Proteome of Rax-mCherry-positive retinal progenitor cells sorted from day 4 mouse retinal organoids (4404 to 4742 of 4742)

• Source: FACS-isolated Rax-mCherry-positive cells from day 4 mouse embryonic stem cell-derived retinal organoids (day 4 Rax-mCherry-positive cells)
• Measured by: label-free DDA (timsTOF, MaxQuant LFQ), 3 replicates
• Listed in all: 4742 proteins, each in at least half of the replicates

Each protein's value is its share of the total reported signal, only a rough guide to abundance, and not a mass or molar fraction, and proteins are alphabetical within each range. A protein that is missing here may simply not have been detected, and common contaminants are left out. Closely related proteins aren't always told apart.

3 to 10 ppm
• Abcd2 (ATP-binding cassette sub-family D member 2)
• Acvr2a (Activin receptor type-2A)
• Ahdc1 (Transcription factor Gibbin)
• Akr1b10 (aldose reductase)
• Akt3 (RAC-gamma serine/threonine-protein kinase)
• Aldh3a2 (Aldehyde dehydrogenase family 3 member A2)
• Anxa5 (Annexin A5)
• Arhgap28 (Rho GTPase-activating protein 28)
• Arnt2 (Aryl hydrocarbon receptor nuclear translocator 2)
• Atat1 (Alpha-tubulin N-acetyltransferase 1)
• Atp6ap1 (V-type proton ATPase subunit S1)
• B9d2 (B9 domain-containing protein 2)
• Baiap2l1 (BAR/IMD domain-containing adapter protein 2-like 1)
• Baz2b (Bromodomain adjacent to zinc finger domain protein 2B)
• Bcs1l (Mitochondrial chaperone BCS1)
• Brpf3 (Bromodomain and PHD finger-containing protein 3)
• Camk2d (Calcium/calmodulin-dependent protein kinase type II subunit delta)
• Camlg (Guided entry of tail-anchored proteins factor CAMLG)
• Capn1 (Calpain-1 catalytic subunit)
• Ccdc137 (Coiled-coil domain-containing protein 137)
• Ccdc59 (Thyroid transcription factor 1-associated protein 26)
• Cdr2l (Cerebellar degeneration-related protein 2-like)
• Cenpm (Centromere protein M)
• Clic6 (Chloride intracellular channel protein 6)
• Cog8 (Conserved oligomeric Golgi complex subunit 8)
• Cryzl2 (Quinone oxidoreductase-like protein 2)
• Csad (Cysteine sulfinic acid decarboxylase)
• Ctage5 (Melanoma inhibitory activity protein 2)
• Cutc (Copper homeostasis protein cutC homolog)
• Dxo (Decapping and exoribonuclease protein)
• Elmo1 (Engulfment and cell motility protein 1)
• Emc3 (ER membrane protein complex subunit 3)
• ENSEMBL:ENSBTAP00000007350
• Fanca (Fanconi anemia group A protein homolog)
• Fancg (Fanconi anemia group G protein homolog)
• Fbxl19 (F-box/LRR-repeat protein 19)
• Fem1b (Protein fem-1 homolog B)
• Foxo3 (Forkhead box protein O3)
• Foxp1 (Forkhead box protein P1)
• Fuca1 (Tissue alpha-L-fucosidase)
• Galnt1 (Polypeptide N-acetylgalactosaminyltransferase 1)
• Gsdme (Gasdermin-E)
• Gtf2h1 (General transcription factor IIH subunit 1)
• Gys1 (Glycogen [starch] synthase, muscle)
• Helz2 (3'-5' exoribonuclease HELZ2)
• Higd2a (HIG1 domain family member 2A)
• Hmg20b (SWI/SNF-related matrix-associated actin-dependent regulator of chromatin subfamily E member 1-related)
• Hook2 (Protein Hook homolog 2)
• Ift81 (Intraflagellar transport protein 81 homolog)
• Igf1r/Insrr (Insulin-like growth factor 1 receptor)
• Kansl1 (KAT8 regulatory NSL complex subunit 1)
• Kansl2 (KAT8 regulatory NSL complex subunit 2)
• Kat2a (Histone acetyltransferase KAT2A)
• Kdm6b (Lysine-specific demethylase 6B)
• Keap1 (Kelch-like ECH-associated protein 1)
• Kif20b (Kinesin-like protein KIF20B)
• Klhdc3 (Kelch domain-containing protein 3)
• Krt8 (Keratin, type II cytoskeletal 8)
• Lamb2 (Laminin subunit beta-2)
• Lars2 (Probable leucine--tRNA ligase, mitochondrial)
• Lgalsl (Galectin-related protein)
• Lhx2/Lhx9 (LIM/homeobox protein Lhx2)
• Luc7l3 (Luc7-like protein 3)
• Mark2 (Serine/threonine-protein kinase MARK2)
• Mbip (MAP3K12-binding inhibitory protein 1)
• Med13 (Mediator of RNA polymerase II transcription subunit 13)
• Mis12 (Protein MIS12 homolog)
• Mrpl22 (Large ribosomal subunit protein uL22m)
• Mrpl33 (Large ribosomal subunit protein bL33m)
• Mtmr9 (Myotubularin-related protein 9)
• Ncs1 (Neuronal calcium sensor 1)
• Nfx1 (Transcriptional repressor NF-X1)
• Nufip1 (FMR1-interacting protein NUFIP1)
• Pacsin3 (Protein kinase C and casein kinase II substrate protein 3)
• Pard6g (Partitioning defective 6 homolog gamma)
• Patl1 (Protein PAT1 homolog 1)
• Pdpk1 (3-phosphoinositide-dependent protein kinase 1)
• Peli1 (E3 ubiquitin-protein ligase pellino homolog 1)
• Pkd1l1 (Polycystin-1-like protein 1)
• Pkp4 (Plakophilin-4)
• Plekha1 (Pleckstrin homology domain-containing family A member 1)
• Ppfia2/Ppfia3 (Liprin-alpha-2)
• Q8BGC1 (UPF0489 protein C5orf22 homolog)
• Rab24 (Ras-related protein Rab-24)
• Rab3ip (Rab-3A-interacting protein)
• Rab4b (Ras-related protein Rab-4B)
• Rad18 (E3 ubiquitin-protein ligase RAD18)
• Rb1 (Retinoblastoma-associated protein)
• Rdh13 (Retinol dehydrogenase 13)
• Rer1 (Protein RER1)
• Rhpn2 (Rhophilin-2)
• Ric8a (Chaperone Ric-8A)
• Rnf20 (E3 ubiquitin-protein ligase BRE1A)
• Rpgr (X-linked retinitis pigmentosa GTPase regulator)
• Rufy1 (RUN and FYVE domain-containing protein 1)
• Samd1 (Sterile alpha motif domain-containing protein 1)
• Scarb1 (Scavenger receptor class B member 1)
• Selenoo (Protein adenylyltransferase SelO, mitochondrial)
• Sgo2a (Shugoshin 2A)
• Sike1 (Suppressor of IKBKE 1)
• Sox5 (Transcription factor SOX-5)
• Spns1 (Protein spinster homolog 1)
• Stx6 (Syntaxin-6)
• Tango6 (Transport and Golgi organization protein 6 homolog)
• Tbc1d5 (TBC1 domain family member 5)
• Tead2 (Transcriptional enhancer factor TEF-4)
• Tmem131 (Transmembrane protein 131)
• Tmtc3 (Protein O-mannosyl-transferase TMTC3)
• Tomm6 (Mitochondrial import receptor subunit TOM6 homolog)
• Tusc3 (Dolichyl-diphosphooligosaccharide--protein glycosyltransferase subunit TUSC3)
• Vmp1 (Vacuole membrane protein 1)
• Vps13c (Intermembrane lipid transfer protein VPS13C)
• Vps50 (Syndetin)
• Vps53 (Vacuolar protein sorting-associated protein 53 homolog)
• Vti1b (Vesicle transport through interaction with t-SNAREs homolog 1B)
• Zbtb12 (Zinc finger and BTB domain containing 12)
• Zfp62 (Zinc finger protein 62)
• Zfp970 (OTTMUSG00000016588 protein)
• Znf146 (Zinc finger protein OZF)
• Znf423 (Zinc finger protein 423)
• Znf668 (Zinc finger protein 668)
• Zzz3 (ZZ-type zinc finger-containing protein 3)

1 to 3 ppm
• 2310022A10Rik (Uncharacterized protein C19orf47 homolog)
• A430005L14Rik (UPF0688 protein C1orf174 homolog)
• A630089N07Rik (RIKEN cDNA A630089N07 gene)
• Abhd13 (Protein ABHD13)
• Abhd4 ((Lyso)-N-acylphosphatidylethanolamine lipase)
• Abl1 (Tyrosine-protein kinase ABL1)
• Acadvl (Very long-chain specific acyl-CoA dehydrogenase, mitochondrial)
• Ahi1 (Jouberin)
• Amacr (Alpha-methylacyl-CoA racemase)
• Arln (Sarcoplasmic/endoplasmic reticulum calcium ATPase regulator ARLN)
• Armcx4 (Armadillo repeat containing, X-linked 4)
• Arx (Homeobox protein ARX)
• Asnsd1
• Aspm (Abnormal spindle-like microcephaly-associated protein homolog)
• Atad2b (ATPase family, AAA domain containing 2B)
• Atxn7l3 (Ataxin-7-like protein 3)
• Aven (Cell death regulator Aven)
• Bcas3 (BCAS3 microtubule associated cell migration factor)
• Bmi1 (Polycomb complex protein BMI-1)
• Brap (BRCA1-associated protein)
• Btbd2 (BTB domain containing 2)
• Cabin1 (Calcineurin-binding protein cabin-1)
• Carmil1 (F-actin-uncapping protein LRRC16A)
• Castor2/Castor1 (Cytosolic arginine sensor for mTORC1 subunit 2)
• Cdk12 (Cyclin-dependent kinase 12)
• Cds2 (Phosphatidate cytidylyltransferase 2)
• Cep41 (Centrosomal protein of 41 kDa)
• Cep72 (Centrosomal protein of 72 kDa)
• Cit (Citron Rho-interacting kinase)
• Clk3 (Dual specificity protein kinase CLK3)
• Clptm1l (Lipid scramblase CLPTM1L)
• Cmc2 (COX assembly mitochondrial protein 2 homolog)
• Cntfr (Ciliary neurotrophic factor receptor subunit alpha)
• Cog2 (Conserved oligomeric Golgi complex subunit 2)
• Col4a1 (Collagen alpha-1(IV) chain)
• Coq4 (Ubiquinone biosynthesis protein COQ4 homolog, mitochondrial)
• Ctnnal1 (Alpha-catulin)
• Ctsf (Cathepsin F)
• Ddx59 (Probable ATP-dependent RNA helicase DDX59)
• Dnajc21 (DnaJ homolog subfamily C member 21)
• Drosha (Ribonuclease 3)
• Dtnbp1 (Dysbindin)
• Dyrk1a (Dual specificity tyrosine-phosphorylation-regulated kinase 1A)
• E2f6 (Transcription factor E2F6)
• Edem3 (ER degradation-enhancing alpha-mannosidase-like protein 3)
• Edrf1 (Erythroid differentiation-related factor 1)
• Elp5 (Elongator complex protein 5)
• Emsy (BRCA2-interacting transcriptional repressor EMSY)
• Epb41l3 (Band 4.1-like protein 3)
• Epc2 (Enhancer of polycomb homolog 2)
• Erf (ETS domain-containing transcription factor ERF)
• Ergic2 (Endoplasmic reticulum-Golgi intermediate compartment protein 2)
• Erlec1 (Endoplasmic reticulum lectin 1)
• Exoc3 (Exocyst complex component 3)
• Exoc8 (Exocyst complex component 8)
• Fam210a (Protein FAM210A)
• Fars2 (Phenylalanine--tRNA ligase, mitochondrial)
• Fastkd2 (FAST kinase domain-containing protein 2, mitochondrial)
• Fbxo11 (F-box only protein 11)
• Fbxo5 (F-box only protein 5)
• Fer (Tyrosine-protein kinase Fer)
• Fmc1 (Protein FMC1 homolog)
• Foxk1 (Forkhead box protein K1)
• Frmd5 (FERM domain-containing protein 5)
• Gan (Gigaxonin)
• Gcfc2 (Intron Large complex component GCFC2)
• Gemin8 (Gem-associated protein 8)
• Golga5 (Golgin subfamily A member 5)
• Gosr1 (Golgi SNAP receptor complex member 1)
• Gpaa1 (GPI-anchor transamidase component GPAA1)
• Gpat4 (Glycerol-3-phosphate acyltransferase 4)
• Gprasp1 (G-protein coupled receptor-associated sorting protein 1)
• Gtf2f1 (General transcription factor IIF subunit 1)
• Helb (DNA helicase B)
• Herc2 (E3 ubiquitin-protein ligase HERC2)
• Hltf (Helicase-like transcription factor)
• Hmgxb4 (High mobility group protein 2-like 1)
• Homer1 (Homer protein homolog 1)
• Hook1 (Protein Hook homolog 1)
• Hus1 (Checkpoint protein HUS1)
• Ift52 (Intraflagellar transport protein 52 homolog)
• Ift74 (Intraflagellar transport protein 74 homolog)
• Ilrun (Protein ILRUN)
• Ip6k1 (Inositol hexakisphosphate kinase 1)
• Jam3 (Junctional adhesion molecule C)
• Kat5 (Histone acetyltransferase KAT5)
• Kdm4b (Lysine-specific demethylase 4B)
• Kif18b (Kinesin-like protein KIF18B)
• Klhl26 (Kelch-like protein 26)
• Lama1 (Laminin subunit alpha-1)
• Lama5 (Laminin subunit alpha-5)
• Lemd2 (LEM domain-containing protein 2)
• Mafg (Transcription factor MafG)
• Mapk6 (Mitogen-activated protein kinase 6)
• Mapkap1 (Target of rapamycin complex 2 subunit MAPKAP1)
• Med9 (Mediator of RNA polymerase II transcription subunit 9)
• Mettl21A (Protein N-lysine methyltransferase METTL21A)
• Mfap1b/Mfap1a (Microfibrillar-associated protein 1B)
• Mis18bp1 (Mis18-binding protein 1)
• Mlycd (Malonyl-CoA decarboxylase, mitochondrial)
• Mms22l (Protein MMS22-like)
• Mon2 (Protein MON2 homolog)
• Mpv17 (Mitochondrial inner membrane protein Mpv17)
• Mrpl52 (Large ribosomal subunit protein mL52)
• Mthfsd (Methenyltetrahydrofolate synthase domain-containing protein)
• Naglu (Alpha-N-acetylglucosaminidase)
• Nbeal2 (Neurobeachin-like protein 2)
• Net1 (Neuroepithelial cell-transforming gene 1 protein)
• Noc2l (Nucleolar complex protein 2 homolog)
• Nop14 (Nucleolar protein 14)
• Notch2 (Neurogenic locus notch homolog protein 2)
• Nr2c2 (Nuclear receptor subfamily 2 group C member 2)
• Nr2f1 (COUP transcription factor 1)
• Nrde2 (Nuclear exosome regulator NRDE2)
• Nthl1 (Endonuclease III-like protein 1)
• Nuak1 (NUAK family SNF1-like kinase 1)
• Paat (ATPase PAAT)
• Pan3 (PAN2-PAN3 deadenylation complex subunit Pan3)
• Pax2 (Paired box protein Pax-2)
• Pcif1 (mRNA (2'-O-methyladenosine-N(6)-)-methyltransferase)
• Pdcl (Phosducin-like protein)
• Pdk1 ([Pyruvate dehydrogenase (acetyl-transferring)] kinase isozyme 1, mitochondrial)
• Peg3 (Paternally-expressed gene 3 protein)
• Pex6 (Peroxisomal ATPase PEX6)
• Phkb (Phosphorylase b kinase regulatory subunit beta)
• Phyh (Phytanoyl-CoA dioxygenase, peroxisomal)
• Pi4k2a (Phosphatidylinositol 4-kinase type 2-alpha)
• Pi4ka (Phosphatidylinositol 4-kinase alpha)
• Pi4kb (Phosphatidylinositol 4-kinase beta)
• Pkp2 (Plakophilin-2)
• Plxnb1 (Plexin-B1)
• Polr3b (DNA-directed RNA polymerase III subunit RPC2)
• Ppm1d (Protein phosphatase 1D)
• Prdm2 (PR domain zinc finger protein 2)
• Prkab1 (5'-AMP-activated protein kinase subunit beta-1)
• Prpf18 (Pre-mRNA-splicing factor 18)
• Ptges2 (Prostaglandin E synthase 2)
• Ptgr2 (Prostaglandin reductase 2)
• Ptpn14 (Tyrosine-protein phosphatase non-receptor type 14)
• Rabl3 (Rab-like protein 3)
• Rabl6 (Rab-like protein 6)
• Rad51c (DNA repair protein RAD51 homolog 3)
• Rad54l (DNA repair and recombination protein RAD54-like)
• Rbl1 (Retinoblastoma-like protein 1)
• Rlf (Rearranged L-myc fusion sequence)
• Rmdn3 (Regulator of microtubule dynamics protein 3)
• Rrn3 (RNA polymerase I-specific transcription initiation factor RRN3)
• Rsbn1l (Round spermatid basic protein 1-like)
• Safb2 (Scaffold attachment factor B2)
• Satb1 (DNA-binding protein SATB1)
• Sbno1 (Protein strawberry notch homolog 1)
• Senp2 (Sentrin-specific protease 2)
• Senp7 (Sentrin-specific protease 7)
• Septin10 (Septin-10)
• Setd1a (Histone-lysine N-methyltransferase SETD1A)
• Shroom3 (Protein Shroom3)
• Sil1 (Nucleotide exchange factor SIL1)
• Skic2 (Superkiller complex protein 2)
• Slc25a30 (Kidney mitochondrial carrier protein 1)
• Slc6a6 (Sodium- and chloride-dependent taurine transporter)
• Sltm (SAFB-like transcription modulator)
• Smc6 (Structural maintenance of chromosomes protein 6)
• Sos1/Sos2 (Son of sevenless homolog 1)
• Spag9 (C-Jun-amino-terminal kinase-interacting protein 4)
• Srpk2/Srpk3 (SRSF protein kinase 2)
• Stard4 (StAR-related lipid transfer protein 4)
• Stat2 (Signal transducer and activator of transcription)
• Stau2 (Double-stranded RNA-binding protein Staufen homolog 2)
• Stk26/Stk25 (Serine/threonine-protein kinase 26)
• Suds3 (Sin3 histone deacetylase corepressor complex component SDS3)
• Swap70 (Switch-associated protein 70)
• Tax1bp1 (Tax1-binding protein 1 homolog)
• Tbc1d1 (TBC1 domain family member 1)
• Telo2 (Telomere length regulation protein TEL2 homolog)
• Tes (Testin)
• Timmdc1 (Complex I assembly factor TIMMDC1, mitochondrial)
• Tmem126b (Complex I assembly factor TMEM126B, mitochondrial)
• Tmod2 (Tropomodulin-2)
• Tomm5 (Mitochondrial import receptor subunit TOM5 homolog)
• Tonsl (Tonsoku-like protein)
• Traf6 (TNF receptor-associated factor 6)
• Tram1 (Translocating chain-associated membrane protein 1)
• Trappc1 (Trafficking protein particle complex subunit 1)
• Tro (Melanoma-associated antigen D1)
• Tspan14 (Tetraspanin-14)
• Ttc39c (Tetratricopeptide repeat protein 39C)
• Tysnd1 (Peroxisomal leader peptide-processing protease)
• Uck1 (Uridine-cytidine kinase 1)
• Usp33 (Ubiquitin carboxyl-terminal hydrolase 33)
• Usp37 (Ubiquitin carboxyl-terminal hydrolase 37)
• Vamp4 (Vesicle-associated membrane protein 4)
• Wasf3 (Actin-binding protein WASF3)
• Wdr19 (WD repeat-containing protein 19)
• Wdr62 (WD repeat-containing protein 62)
• Wdr7 (WD repeat-containing protein 7)
• Wee1 (Wee1-like protein kinase)
• Xpa (DNA repair protein complementing XP-A cells homolog)
• Zbtb17 (Zinc finger and BTB domain-containing protein 17)
• Zc3h18 (Zinc finger CCCH domain-containing protein 18)
• Zfp358 (Zinc finger protein 358)
• Zfp68 (Zinc finger protein 68)
• Zfp930 (Zinc finger protein 930)
• Zmat4 (Zinc finger matrin-type protein 4)
• Znf106 (Zinc finger protein 106)
• Znf260 (Zinc finger protein 260)
• Zscan10 (Zinc finger and SCAN domain-containing protein 10)

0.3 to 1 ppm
• Dhx32 (Putative pre-mRNA-splicing factor ATP-dependent RNA helicase DHX32)
• Lrrc1 (Leucine-rich repeat-containing protein 1)
• Mospd2 (Motile sperm domain-containing protein 2)
• Plekha7 (Pleckstrin homology domain-containing family A member 7)
• Pls1 (Plastin-1)
• Polrmt (DNA-directed RNA polymerase, mitochondrial)
• Pomgnt2 (Protein O-linked-mannose beta-1,4-N-acetylglucosaminyltransferase 2)
• Rere (Arginine-glutamic acid dipeptide repeats protein)
• Slk (STE20-like serine/threonine-protein kinase)
• Zfp105 (Zinc finger protein 105)
• Zfp866 (Zinc finger protein 866)